== Daphnia magna APZ42_024246 40S ribosomal protein SA ==

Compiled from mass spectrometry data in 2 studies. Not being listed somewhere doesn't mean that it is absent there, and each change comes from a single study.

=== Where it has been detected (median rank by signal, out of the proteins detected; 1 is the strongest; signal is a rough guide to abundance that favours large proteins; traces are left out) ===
- whole body: rank 67 of 4400 (1 study)
- gut: rank 110 of 5000 (1 study)
- whole organism: rank 200 of 2300 (1 study)